Title: Mus musculus Miga2 Mitoguardin 2 [Q8BK03]

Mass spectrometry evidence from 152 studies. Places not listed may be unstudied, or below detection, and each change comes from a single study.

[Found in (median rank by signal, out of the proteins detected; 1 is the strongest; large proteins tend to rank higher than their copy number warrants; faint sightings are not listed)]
- brown adipose tissue  #1100 of 4600 (9 studies, middle half 1100 to 1500)
- mini-oocytes  #1600 of 6000 (1 study)
- cortex  #2000 of 6700 (1 study)
- adipose tissue  #2200 of 6500 (1 study)
- Hepa 1-6 cells  #2700 of 7800 (1 study)
- right ventricle  #2200 of 4800 (2 studies, 1700 to 2700)
- cerebellum  #2700 of 6600 (5 studies, 1900 to 4100)
- visceral adipose tissue  #2700 of 6400 (2 studies, 1400 to 4000)
- subcutaneous white adipose tissue  #2700 of 6100 (3 studies, 2000 to 3000)
- cerebral cortex  #2900 of 7000 (5 studies, 2700 to 4400)
- hypothalamus  #2900 of 6700 (4 studies, 2400 to 3200)
- striatum  #3000 of 6500 (3 studies, 1600 to 4900)
- liver  #2800 of 5700 (46 studies, middle half 2500 to 3200)
- hepatocytes  #3000 of 6600 (3 studies, 2100 to 4100)
- left ventricle  #2600 of 4800 (3 studies, 1900 to 2800)
- hippocampus  #3100 of 6600 (13 studies, middle half 2800 to 3300)
- heart  #2800 of 5500 (9 studies, middle half 2600 to 3000)
- gonadal adipose tissue  #3100 of 6400 (1 study)
- Y1 cells  #2300 of 3400 (1 study)
- heart left ventricle  #2800 of 5100 (2 studies, 2200 to 3400)
- stomach  #3400 of 7700 (3 studies, 3000 to 5700)
- subcutaneous adipose tissue  #3700 of 8700 (1 study)
- brain  #3300 of 6700 (18 studies, middle half 3000 to 4000)
- dentate gyrus  #2900 of 4700 (1 study)
- glomeruli  #4200 of 9700 (1 study)
- thalamus  #4000 of 8800 (1 study)
- cardiomyocytes  #3300 of 5800 (2 studies, 3000 to 3600)
- gastric epithelial cells  #2900 of 4400 (1 study)
- kidney tubules  #3600 of 6600 (1 study)
- astrocytes  #3700 of 6800 (2 studies, 3700 to 3800)
- hippocampal neurons  #3900 of 7300 (2 studies, 3400 to 4400)
- gonadal white adipocytes  #4000 of 7600 (1 study)
- intestinal epithelial cells  #4000 of 7300 (1 study)
- retina  #4000 of 7300 (1 study)
- prefrontal cortex  #3700 of 6200 (1 study)
- podocytes  #4100 of 7400 (1 study)
- Neuro-2a cells  #4100 of 7200 (2 studies, 3900 to 4400)
- dorsal root ganglion  #4600 of 8800 (2 studies, 4500 to 4700)
- IMG microglial cells  #4400 of 8100 (1 study)
- cortical neurons  #4500 of 7700 (2 studies, 3600 to 5500)
- peritoneal macrophages  #4300 of 6800 (1 study)
- colon epithelium (Mus musculus with Citrobacter rodentium)  #4100 of 6300 (1 study)
- hepatoma cells  #5000 of 8600 (1 study)
- spleen  #5200 of 8800 (2 studies, 5000 to 5300)
- kidney  #4500 of 6700 (10 studies, middle half 3500 to 4800)
- colon  #5300 of 8700 (2 studies, 4400 to 6200)
- primary neurons  #5600 of 9200 (1 study)
- colon epithelial cells  #5100 of 7700 (1 study)
- intestine  #5300 of 8000 (1 study)
- MIN6 cells  #5400 of 8300 (1 study)
- lung  #5800 of 9400 (2 studies, 5700 to 5900)
- microglia  #5400 of 8000 (2 studies, 4400 to 6400)
- kidney glomerulus  #6000 of 8800 (1 study)

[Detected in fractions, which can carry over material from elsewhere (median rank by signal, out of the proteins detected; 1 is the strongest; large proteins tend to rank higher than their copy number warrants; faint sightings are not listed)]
- brown adipose tissue, mitochondria  #790 of 4300 (1 study)

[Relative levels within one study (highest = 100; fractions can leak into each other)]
- liver 100, brain 76, kidney 56
- brain 100, subcutaneous white adipose tissue 78, gonadal adipose tissue 75, stomach 70, down to spleen 30
- dorsal spinal cord 100, dorsal root ganglion 67, paw skin 38, sciatic nerve 34
- tectum 100, hippocampus 72, frontal cortex 71, striatum 67, down to septum 48

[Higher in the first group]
- 4 weeks vs 1 week of age, in brain of C57BL/6J mice: 2x (n=9)
- CD3/CD28 activation for 48 h vs non-stimulated, empty vector, in primary CD4+ T cells from mice transduced with an empty vector: 1.5x (n=4)
- 4 weeks vs 1 week of age, in kidney of C57BL/6J mice: 1.8x (n=10)
- 24 h 2D culture of primary hepatocytes vs whole liver, in primary hepatocytes isolated from liver of adult male C57BL/6NTac mice and 2D-cultured vs liver of adult male C57BL/6NTac mice: 1.9x (n=8)
- cold (5 °C) vs thermoneutral (30 °C), 3 weeks, in subcutaneous white adipose tissue of male C57BL/6J mice: 2.8x (n=5)
- 5% protein vs 20% protein diet, both high-carbohydrate, wild type, in white adipose tissue of mice: 2x (n=4)

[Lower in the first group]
- high-fat diet vs normal chow diet, in interscapular brown adipose tissue of mice: 1.5x (n=4)
- wild-type C. rodentium-attached cells (6 dpi) vs uninfected, in EpCAM+ colonic epithelial cells sorted from distal colon of C57BL/6 mice: 1.6x (n=3)
- CRM12 C. rodentium-attached cells (6 dpi) vs uninfected, in EpCAM+ colonic epithelial cells sorted from distal colon of C57BL/6 mice: 1.5x (n=3)
- medium from Atg7 knockout adipocytes vs medium from wild type adipocytes, both on high-fat diet, in medium conditioned for 24 h by gonadal white adipose tissue adipocytes from high-fat-diet-fed mice: 1.8x (n=4)
- CCl4 vs olive oil control, in liver of male C57BL/6 mice: 1.4x (n=3)
- hepatocyte Tsc1 knockout with RagA GTP vs wild type, in livers of adult female mice after 24 h fasting: 1.6x (n=4)
- Pkp2 conditional knockout vs control, in right ventricle of mice: 1.4x (n=5)

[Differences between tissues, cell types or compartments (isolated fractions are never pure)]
- kidney vs brain, in Mus musculus: 1.4x lower (n=2)
- liver vs brain, in Mus musculus: 1.3x higher (n=2)

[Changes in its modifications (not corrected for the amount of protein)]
- S116 phosphorylation (Q8BK03): antimycin A vs untreated, both insulin-stimulated, in mouse 3T3-L1 adipocytes differentiated in culture: 6.6x higher (n=4)
- S116 phosphorylation (Q8BK03): antimycin A vs untreated, both unstimulated, in mouse 3T3-L1 adipocytes differentiated in culture: 2.3x higher (n=4)
- S121 phosphorylation (Q8BK03): LY2090314 (100 nM, 20 min) vs DMSO, in mouse 3T3-L1 adipocytes differentiated in culture: 1.9x higher (n=4)
- S129 phosphorylation (Q8BK03): insulin (100 nM, 10 min) vs no insulin, in control cells, in mouse 3T3-L1 adipocytes differentiated in culture: quantified only in control insulin (n=6)
- S224 phosphorylation (Q8BK03): high KCl (56 mM, 5 min) vs low KCl (5.6 mM, 5 min), in cultured hippocampal neurons from mouse embryos (DIV21): 1.5x higher (n=4)
- S224 phosphorylation (Q8BK03): 32 °C vs 37 °C, both in 350 mOsm/l medium, in quiescent primary lung fibroblasts from mice, grown to confluence in culture: 2x higher (n=2)
- S276 phosphorylation (Q8BK03): chronic insulin vs untreated, both insulin-stimulated, in mouse 3T3-L1 adipocytes differentiated in culture: 1.9x lower (n=4)
- S276 phosphorylation (Q8BK03): dexamethasone vs untreated, both insulin-stimulated, in mouse 3T3-L1 adipocytes differentiated in culture: 1.7x higher (n=4)
- S276 phosphorylation (Q8BK03): TNF vs untreated, both insulin-stimulated, in mouse 3T3-L1 adipocytes differentiated in culture: 1.7x lower (n=4)
- S276 phosphorylation (Q8BK03): TNF vs untreated, both unstimulated, in mouse 3T3-L1 adipocytes differentiated in culture: 2.1x lower (n=4)
- S276 phosphorylation (Q8BK03): quizartinib (24 h) vs untreated, in mouse Ba/F3 cells expressing FLT3-ITD with the insertion in the juxtamembrane domain: 1.8x higher (n=4)
- S276 phosphorylation (Q8BK03): day 3 vs day 1 after plating, Erk1 R84H, in mouse NIH3T3 cell clones stably expressing human Erk1: 1.9x lower (n=3)
- T206 phosphorylation (Q8BK03): 32 °C vs 37 °C, both in 350 mOsm/l medium, in quiescent primary lung fibroblasts from mice, grown to confluence in culture: 2x higher (n=2)